== Mus musculus Sirt6 – NAD-dependent protein deacylase sirtuin-6 [P59941] ==

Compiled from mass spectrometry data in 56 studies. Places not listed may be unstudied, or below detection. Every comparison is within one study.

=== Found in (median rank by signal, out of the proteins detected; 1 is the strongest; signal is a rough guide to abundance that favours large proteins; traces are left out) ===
* MIN6 cells	no. 1100 of 8300 (1 study)
* pluripotent stem cells	no. 3000 of 7000 (1 study)
* activated CD4+ T cells	no. 2600 of 4800 (1 study)
* posterior presomitic mesoderm	no. 3300 of 7800 (1 study)
* embryo head	no. 3400 of 7400 (1 study)
* spermatogonia	no. 3600 of 7300 (1 study)
* T cells	no. 3700 of 7400 (1 study)
* spinal cord macrophages	no. 4000 of 8400 (1 study)
* LM3 cells	no. 3300 of 5800 (1 study)
* Th2 cells	no. 3800 of 7200 (2 studies)
* CD8+ T cells	no. 3900 of 7100 (3 studies, 3800 to 4700)
* CD4+ T cells	no. 4000 of 7400 (3 studies, 3900 to 4100)
* spermatocytes	no. 3900 of 7000 (1 study)
* B cells	no. 3900 of 7000 (2 studies, 3500 to 4300)
* neuroblastoma tumor	no. 4300 of 8200 (2 studies, 3500 to 5100)
* embryonic stem cells	no. 3800 of 6100 (11 studies, middle half 2900 to 4300)
* E0771 cells	no. 3800 of 6000 (1 study)
* somites	no. 4300 of 7800 (1 study)
* thymus	no. 4600 of 8000 (1 study)
* lymph node T cells	no. 4300 of 7000 (1 study)
* primary myoblasts	no. 4000 of 6000 (1 study)
* C2C12 cells	no. 4600 of 7200 (1 study)
* hepatoma cells	no. 5300 of 8600 (1 study)
* bone marrow inflammatory monocytes	no. 4700 of 6700 (1 study)
* embryonic fibroblasts	no. 5000 of 7700 (3 studies, 2800 to 5800)
* IMG microglial cells	no. 5000 of 7300 (1 study)
* blood progenitor cells	no. 5300 of 8300 (1 study)
* microglia	no. 5500 of 8500 (2 studies, 4700 to 6400)
* anterior presomitic mesoderm	no. 5200 of 7500 (1 study)
* testis	no. 5600 of 8600 (1 study)

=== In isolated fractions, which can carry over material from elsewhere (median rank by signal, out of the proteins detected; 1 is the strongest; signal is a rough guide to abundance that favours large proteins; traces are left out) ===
* embryonic stem cells, chromatin	no. 1400 of 6100 (2 studies, 930 to 2000)
* embryonic stem cells, nucleus	no. 2000 of 6700 (1 study)

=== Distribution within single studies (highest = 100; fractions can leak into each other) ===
* fractions of neural stem cells: nucleus 100, whole 10, cytosol 8

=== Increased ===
* mouse oocytes and preimplantation embryos; 8-cell embryo vs 4-cell embryo: quantified only in 8-cell (n=3)
* mouse embryonic stem cell-derived gastruloids; 96 h vs 0 h: quantified only in 96 h (n=3)
* mouse embryonic stem cell-derived gastruloids; 120 h vs 0 h: quantified only in 120 h (n=3)

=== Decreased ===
* primary B cells from mouse lymph nodes, activated in culture; rapamycin vs no rapamycin, both with anti-IgM + anti-CD40 + IL-4: 2.3-fold (n=3)
* primary CD4+ T cells from mice transduced with an empty vector; CD3/CD28 activation for 48 h vs non-stimulated, empty vector: 1.8-fold (n=4)
* mouse embryonic fibroblasts and early iPSC colonies during reprogramming with Yamanaka factors; CYLD-deficient vs wild-type, day 4 of reprogramming: 2.3-fold (n=3)
* mouse embryonic stem cells (E14TG2a) differentiated towards epiblast-like cells; 72 h of epiblast-like cell induction vs untreated: 1.6-fold (n=4)
* epiblast-like cells differentiated for 48 h from mouse J1 embryonic stem cells vs naive mouse J1 embryonic stem cells cultured in 2i/LIF; epiblast-like cells (48 h differentiation) vs naive embryonic stem cells, both wild type: 1.8-fold (n=3)
* mouse MBEC4 brain microvascular endothelial cells; low arginine vs normal arginine medium, both with DMSO: quantified only in DMSO control (n=3)
* sorted male germ cells from mouse testis; zygotene vs leptotene spermatocytes: 3.9-fold (n=3)
* sorted male germ cells from mouse testis; early pachytene vs zygotene spermatocytes: 1.6-fold (n=3)

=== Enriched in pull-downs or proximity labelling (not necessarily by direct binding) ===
* anti-HA pull-downs from mouse B3 pre-B cells; HA-IKZF1 wild-type pull-down vs control cells pull-down: quantified only in IKZF1 wild type (n=3)

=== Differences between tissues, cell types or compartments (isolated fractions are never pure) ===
* mouse neural stem cells; nucleus vs whole cell input: 9.8-fold higher (n=4)
* mouse neural stem cells; nucleus vs cytosol: 12-fold higher (n=4)

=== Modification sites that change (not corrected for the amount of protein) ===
* S10 phosphorylation (P59941): mouse embryonic stem cells grown in SILAC medium; etoposide (0.5 µM, 4 h) vs untreated: 2.5-fold lower (n=2)
* S313 phosphorylation (P59941): quiescent primary lung fibroblasts from mice, grown to confluence in culture; 32 °C vs 37 °C, both in 350 mOsm/l medium: 1.9-fold higher (n=2)
* S317 phosphorylation (P59941): quiescent primary lung fibroblasts from mice, grown to confluence in culture; 32 °C vs 37 °C, both in 350 mOsm/l medium: 2.1-fold higher (n=2)